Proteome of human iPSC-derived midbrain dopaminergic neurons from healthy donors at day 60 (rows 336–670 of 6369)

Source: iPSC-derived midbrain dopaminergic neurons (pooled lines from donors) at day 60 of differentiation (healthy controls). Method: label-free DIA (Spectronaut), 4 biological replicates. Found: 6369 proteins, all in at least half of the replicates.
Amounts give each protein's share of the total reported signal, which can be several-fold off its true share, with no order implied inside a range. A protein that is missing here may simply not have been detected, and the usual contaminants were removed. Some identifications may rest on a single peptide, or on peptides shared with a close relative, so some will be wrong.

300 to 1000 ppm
gene	name
AARS1	Alanine--tRNA ligase, cytoplasmic
ACAT1	Acetyl-CoA acetyltransferase, mitochondrial
ACTN4	Alpha-actinin-4
ACTR2	Actin-related protein 2
ACTR3	Actin-related protein 3
AFAP1L2	Actin filament-associated protein 1-like 2
AKR1B1	Aldo-keto reductase family 1 member B1
ALDH9A1	4-trimethylaminobutyraldehyde dehydrogenase
ANK2	Ankyrin-2
ANP32B	Acidic leucine-rich nuclear phosphoprotein 32 family member B
ANXA1	Annexin A1
AP1B1	AP-1 complex subunit beta-1
AP2B1	AP-2 complex subunit beta
AP2M1	AP-2 complex subunit mu
APEX1	DNA repair nuclease/redox regulator APEX1
APMAP	Adipocyte plasma membrane-associated protein
AQP4	Aquaporin-4
ARCN1	Coatomer subunit delta
ARHGAP1	Rho GTPase-activating protein 1
ARL8B	ADP-ribosylation factor-like protein 8B
ARPC1A	Actin-related protein 2/3 complex subunit 1A
ARPC2	Actin-related protein 2/3 complex subunit 2
ARPC3	Actin-related protein 2/3 complex subunit 3
ATP1B3	Sodium/potassium-transporting ATPase subunit beta-3
ATP2B1	Plasma membrane calcium-transporting ATPase 1
ATP5F1D	ATP synthase F(1) complex subunit delta, mitochondrial
ATP5F1E/ATP5F1EP2	ATP synthase F(1) complex subunit epsilon, mitochondrial
ATP5IF1	ATPase inhibitor, mitochondrial
ATP5MC1/ATP5MC3/ATP5MC2	ATP synthase F(0) complex subunit C1, mitochondrial
ATP5ME	ATP synthase F(0) complex subunit e, mitochondrial
ATP5MF	ATP synthase F(0) complex subunit f, mitochondrial
ATP6V0A1	V-type proton ATPase 116 kDa subunit a 1
ATP6V1E1	V-type proton ATPase subunit E 1
BANF1	Barrier-to-autointegration factor
BCAM	Basal cell adhesion molecule
BLMH	Bleomycin hydrolase
BPNT1	3'(2'),5'-bisphosphate nucleotidase 1
C6orf201	Uncharacterized protein C6orf201
CACNA2D1	Voltage-dependent calcium channel subunit alpha-2/delta-1
CACYBP	Calcyclin-binding protein
CALB2	Calretinin
CAMK2A	Calcium/calmodulin-dependent protein kinase type II subunit alpha
CAMK2D	Calcium/calmodulin-dependent protein kinase type II subunit delta
CAND1	Cullin-associated NEDD8-dissociated protein 1
CAP1	Adenylyl cyclase-associated protein 1
CAPNS1	Calpain small subunit 1
CAPZA1	F-actin-capping protein subunit alpha-1
CAPZA2	F-actin-capping protein subunit alpha-2
CARTPT	Cocaine- and amphetamine-regulated transcript protein
CCDC83	Coiled-coil domain-containing protein 83
CCDC88A	Girdin
CCT4	T-complex protein 1 subunit delta
CCT5	T-complex protein 1 subunit epsilon
CD59	CD59 glycoprotein
CD81	CD81 antigen
CDC37	Hsp90 co-chaperone Cdc37
CHGA	Chromogranin-A
CHGB	Secretogranin-1
CHMP1B	Charged multivesicular body protein 1b
CISD1	CDGSH iron-sulfur domain-containing protein 1
CKAP4	Cytoskeleton-associated protein 4
CLIC4	Chloride intracellular channel protein 4
CLTB	Clathrin light chain B
CLU	Clusterin
CNDP2	Cytosolic non-specific dipeptidase
CNTN1	Contactin-1
COL1A2	Collagen alpha-2(I) chain
COL3A1	Collagen alpha-1(III) chain
COL6A1	Collagen alpha-1(VI) chain
COPA	Coatomer subunit alpha
COPB2	Coatomer subunit beta'
COPZ1	Coatomer subunit zeta-1
COX4I1	Cytochrome c oxidase subunit 4 isoform 1, mitochondrial
COX5B	Cytochrome c oxidase subunit 5B, mitochondrial
CSRP1	Cysteine and glycine-rich protein 1
CTNNB1	Catenin beta-1
CTSC	Dipeptidyl peptidase 1
CUTA	Protein CutA
CYB5B	Cytochrome b5 type B
CYB5R3	NADH-cytochrome b5 reductase 3
DBI	Acyl-CoA-binding protein
DCN	Decorin
DCTN1	Dynactin subunit 1
DCTN2	Dynactin subunit 2
DDAH1	N(G),N(G)-dimethylarginine dimethylaminohydrolase 1
DDX6	Probable ATP-dependent RNA helicase DDX6
DECR1	2,4-dienoyl-CoA reductase [(3E)-enoyl-CoA-producing], mitochondrial
DLD	Dihydrolipoyl dehydrogenase, mitochondrial
DLK1	Protein delta homolog 1
DLST	Dihydrolipoyllysine-residue succinyltransferase component of 2-oxoglutarate dehydrogenase complex, mitochondrial
DPP4	Dipeptidyl peptidase 4
DST	Dystonin
DYNC1I2	Cytoplasmic dynein 1 intermediate chain 2
DYNC1LI1	Cytoplasmic dynein 1 light intermediate chain 1
DYNC1LI2	Cytoplasmic dynein 1 light intermediate chain 2
ECEL1	Endothelin-converting enzyme-like 1
ECH1	Delta(3,5)-Delta(2,4)-dienoyl-CoA isomerase, mitochondrial
EIF4A2	Eukaryotic initiation factor 4A-II
EIF4H	Eukaryotic translation initiation factor 4H
EIF5A	Eukaryotic translation initiation factor 5A-1
ELOB	Elongin-B
ENOPH1	Enolase-phosphatase E1
EPB41L1	Band 4.1-like protein 1
EPB41L2	Band 4.1-like protein 2
EPB41L3	Band 4.1-like protein 3
ERH	Enhancer of rudimentary homolog
ERO1A	ERO1-like protein alpha
ERP44	Endoplasmic reticulum resident protein 44
ETFA	Electron transfer flavoprotein subunit alpha, mitochondrial
ETFB	Electron transfer flavoprotein subunit beta
FABP3	Fatty acid-binding protein, heart
FAM162A	Protein FAM162A
FDFT1	Squalene synthase
FKBP2	Peptidyl-prolyl cis-trans isomerase FKBP2
FKBP4	Peptidyl-prolyl cis-trans isomerase FKBP4
FKBP9	Peptidyl-prolyl cis-trans isomerase FKBP9
FLNB	Filamin-B
FLNC	Filamin-C
FUBP1	Far upstream element-binding protein 1
FUCA1	Tissue alpha-L-fucosidase
FXYD6	FXYD domain-containing ion transport regulator 6
GAA	Lysosomal alpha-glucosidase
GGH	Gamma-glutamyl hydrolase
GLRX3	Glutaredoxin-3
GNAI2	Guanine nucleotide-binding protein G(i) subunit alpha-2
GNG2	Guanine nucleotide-binding protein G(I)/G(S)/G(O) subunit gamma-2
GOT1	Aspartate aminotransferase, cytoplasmic
GPM6A	Neuronal membrane glycoprotein M6-a
GSTM3	Glutathione S-transferase Mu 3
GSTO1	Glutathione S-transferase omega-1
H1-5	Histone H1.5
HADH	Hydroxyacyl-coenzyme A dehydrogenase, mitochondrial
HADHB	Trifunctional enzyme subunit beta, mitochondrial
HDGF	Hepatoma-derived growth factor
HEXA	Beta-hexosaminidase subunit alpha
HK1	Hexokinase-1
HLA-B	HLA class I histocompatibility antigen, B alpha chain
HNRNPA3	Heterogeneous nuclear ribonucleoprotein A3
HNRNPDL	Heterogeneous nuclear ribonucleoprotein D-like
HNRNPH1	Heterogeneous nuclear ribonucleoprotein H
HNRNPU	Heterogeneous nuclear ribonucleoprotein U
HPRT1	Hypoxanthine-guanine phosphoribosyltransferase
HSD17B12	Very-long-chain 3-oxoacyl-CoA reductase
HSPA12B	Heat shock 70 kDa protein 12B
HSPA4	Heat shock 70 kDa protein 4
HSPH1	Heat shock protein 105 kDa
IDI1	Isopentenyl-diphosphate Delta-isomerase 1
IFITM3	Interferon-induced transmembrane protein 3
IGFBP2	Insulin-like growth factor-binding protein 2
IMPA1	Inositol monophosphatase 1
IQGAP1	Ras GTPase-activating-like protein IQGAP1
IRGQ	Immunity-related GTPase family Q protein
ITGB1	Integrin beta-1
KCTD12	BTB/POZ domain-containing protein KCTD12
KHDRBS1	KH domain-containing, RNA-binding, signal transduction-associated protein 1
KHSRP	Far upstream element-binding protein 2
KIF1A	Kinesin-like protein KIF1A
KLC1	Kinesin light chain 1
KRT18	Keratin, type I cytoskeletal 18
LGALS3BP	Galectin-3-binding protein
LHPP	Phospholysine phosphohistidine inorganic pyrophosphate phosphatase
LMAN1	Protein ERGIC-53
LMAN2	Vesicular integral-membrane protein VIP36
LMNB1	Lamin-B1
LMNB2	Lamin-B2
LRP1	Prolow-density lipoprotein receptor-related protein 1
LRRC59	Leucine-rich repeat-containing protein 59
LSAMP	Limbic system-associated membrane protein
MANF	Mesencephalic astrocyte-derived neurotrophic factor
MAP6	Microtubule-associated protein 6
MAPK1	Mitogen-activated protein kinase 1
MAPK1IP1L	MAPK-interacting and spindle-stabilizing protein-like
MAPRE3	Microtubule-associated protein RP/EB family member 3
MATR3	Matrin-3
MDK	Midkine
ME2	NAD-dependent malic enzyme, mitochondrial
MSN	Moesin
MT-ATP6	ATP synthase F(0) complex subunit a
MTHFD1	C-1-tetrahydrofolate synthase, cytoplasmic
MTPN	Myotrophin
MYH10	Myosin-10
MYH9	Myosin-9
MYL12B/MYL12A	Myosin regulatory light chain 12B
NAGK	N-acetyl-D-glucosamine kinase
NANS	N-acetylneuraminate-9-phosphate synthase
NAP1L4	Nucleosome assembly protein 1-like 4
NAPA	Alpha-soluble NSF attachment protein
NAPB	Beta-soluble NSF attachment protein
NAXE	NAD(P)H-hydrate epimerase
NCAM2	Neural cell adhesion molecule 2
NEDD8	Ubiquitin-like protein NEDD8
NME2	Nucleoside diphosphate kinase B
NNMT	Nicotinamide N-methyltransferase
NONO	Non-POU domain-containing octamer-binding protein
NPC2	NPC intracellular cholesterol transporter 2
NPEPPS	Puromycin-sensitive aminopeptidase
NSF	Vesicle-fusing ATPase
NUCB2	Nucleobindin-2
NUDC	Nuclear migration protein nudC
OAT	Ornithine aminotransferase, mitochondrial
OLA1	Obg-like ATPase 1
OTUB1	Ubiquitin thioesterase OTUB1
P4HA1	Prolyl 4-hydroxylase subunit alpha-1
PAFAH1B1	Platelet-activating factor acetylhydrolase IB subunit beta
PAFAH1B2	Platelet-activating factor acetylhydrolase IB subunit alpha2
PAK3	Serine/threonine-protein kinase PAK 3
PCYOX1	Prenylcysteine oxidase 1
PDHA1	Pyruvate dehydrogenase E1 component subunit alpha, somatic form, mitochondrial
PDHB	Pyruvate dehydrogenase E1 component subunit beta, mitochondrial
PDXK	Pyridoxal kinase
PFDN2	Prefoldin subunit 2
PFDN5	Prefoldin subunit 5
PFDN6	Prefoldin subunit 6
PFKP	ATP-dependent 6-phosphofructokinase, platelet type
PGLS	6-phosphogluconolactonase
PGM1	Phosphoglucomutase-1
PGM2L1	Glucose 1,6-bisphosphate synthase
PLBD2	Putative phospholipase B-like 2
PPARD	Peroxisome proliferator-activated receptor delta
PPP1CB	Serine/threonine-protein phosphatase PP1-beta catalytic subunit
PPP1R7	Protein phosphatase 1 regulatory subunit 7
PPP2R5D	Serine/threonine-protein phosphatase 2A 56 kDa regulatory subunit delta isoform
PPP3R1	Calcineurin subunit B type 1
PRAF2	PRA1 family protein 2
PRDX4	Peroxiredoxin-4
PRKAR2B	cAMP-dependent protein kinase type II-beta regulatory subunit
PRXL2A	Peroxiredoxin-like 2A
PSAT1	Phosphoserine aminotransferase
PSMA1	Proteasome subunit alpha type-1
PSMA2	Proteasome subunit alpha type-2
PSMA3	Proteasome subunit alpha type-3
PSMA5	Proteasome subunit alpha type-5
PSMA6	Proteasome subunit alpha type-6
PSMA7	Proteasome subunit alpha type-7
PSMB1	Proteasome subunit beta type-1
PSMB5	Proteasome subunit beta type-5
PSMB6	Proteasome subunit beta type-6
PSMB7	Proteasome subunit beta type-7
PSMC3	26S proteasome regulatory subunit 6A
PSME1	Proteasome activator complex subunit 1
PTBP1	Polypyrimidine tract-binding protein 1
QDPR	Dihydropteridine reductase
RAB10	Ras-related protein Rab-10
RAB11B	Ras-related protein Rab-11B
RAB18	Ras-related protein Rab-18
RAB1A	Ras-related protein Rab-1A
RAB2A	Ras-related protein Rab-2A
RAB6A	Ras-related protein Rab-6A
RACK1	Small ribosomal subunit protein RACK1
RAD23B	UV excision repair protein RAD23 homolog B
RANBP1	Ran-specific GTPase-activating protein
RCN3	Reticulocalbin-3
REEP5	Receptor expression-enhancing protein 5
RHOA	Transforming protein RhoA
RHOB	Rho-related GTP-binding protein RhoB
RPL10A	Large ribosomal subunit protein uL1
RPL12	Large ribosomal subunit protein uL11
RPL22	Large ribosomal subunit protein eL22
RPL23	Large ribosomal subunit protein uL14
RPL28	Large ribosomal subunit protein eL28
RPL30	Large ribosomal subunit protein eL30
RPL31	Large ribosomal subunit protein eL31
RPL38	Large ribosomal subunit protein eL38
RPL9	Large ribosomal subunit protein uL6
RPN1	Dolichyl-diphosphooligosaccharide--protein glycosyltransferase subunit 1
RPN2	Dolichyl-diphosphooligosaccharide--protein glycosyltransferase subunit 2
RPS10	Small ribosomal subunit protein eS10
RPS11	Small ribosomal subunit protein uS17
RPS14	Small ribosomal subunit protein uS11
RPS15A	Small ribosomal subunit protein uS8
RPS21	Small ribosomal subunit protein eS21
RPS25	Small ribosomal subunit protein eS25
RPS4X	Small ribosomal subunit protein eS4, X isoform
RPS5	Small ribosomal subunit protein uS7
RPS9	Small ribosomal subunit protein uS4
S100A6	Protein S100-A6
SARS1	Serine--tRNA ligase, cytoplasmic
SEC31A	Protein transport protein Sec31A
SEPTIN11	Septin-11
SEPTIN2	Septin-2
SFXN1	Sideroflexin-1
SFXN3	Sideroflexin-3
SGTA	Small glutamine-rich tetratricopeptide repeat-containing protein alpha
SH3BGRL	Adapter SH3BGRL
SLC25A6	ADP/ATP translocase 3
SNAP25	Synaptosomal-associated protein 25
SNAP91	Clathrin coat assembly protein AP180
SNCA	Alpha-synuclein
SND1	Staphylococcal nuclease domain-containing protein 1
SNRPD3	Small nuclear ribonucleoprotein Sm D3
SOD2	Superoxide dismutase [Mn], mitochondrial
SPCS2	Signal peptidase complex subunit 2
SRI	Sorcin
SRM	Spermidine synthase
SRP14	Signal recognition particle 14 kDa protein
SRP9	Signal recognition particle 9 kDa protein
SSB	Lupus La protein
SSR1	Translocon-associated protein subunit alpha
SSR4	Translocon-associated protein subunit delta
STMN2	Stathmin-2
STX12	Syntaxin-12
STX7	Syntaxin-7
SUB1	Activated RNA polymerase II transcriptional coactivator p15
SUCLA2	Succinate--CoA ligase [ADP-forming] subunit beta, mitochondrial
SUCLG1	Succinate--CoA ligase [ADP/GDP-forming] subunit alpha, mitochondrial
SYN1	Synapsin-1
SYNCRIP	Heterogeneous nuclear ribonucleoprotein Q
SYNGR3	Synaptogyrin-3
SYT1	Synaptotagmin-1
TAGLN	Transgelin
TAGLN3	Transgelin-3
TFG	Protein TFG
TGFBI	Transforming growth factor-beta-induced protein ig-h3
TH	Tyrosine 3-monooxygenase
THBS1	Thrombospondin-1
THBS3	Thrombospondin-3
THY1	Thy-1 membrane glycoprotein
TMED10	Transmembrane emp24 domain-containing protein 10
TMED9	Transmembrane emp24 domain-containing protein 9
TMEM35A	Novel acetylcholine receptor chaperone
TOMM70	Mitochondrial import receptor subunit TOM70
TPD52L2	Tumor protein D54
TPM1	Tropomyosin alpha-1 chain
TPT1	Translationally-controlled tumor protein
TRIM28	Transcription intermediary factor 1-beta
TXNDC17	Thioredoxin domain-containing protein 17
UBE2M	NEDD8-conjugating enzyme Ubc12
UQCRC1	Cytochrome b-c1 complex subunit 1, mitochondrial
USP14	Ubiquitin carboxyl-terminal hydrolase 14
VCAN	Versican core protein
VCL	Vinculin
VDAC2	Non-selective voltage-gated ion channel VDAC2
VPS35	Vacuolar protein sorting-associated protein 35
WARS1	Tryptophan--tRNA ligase, cytoplasmic
XRCC5	X-ray repair cross-complementing protein 5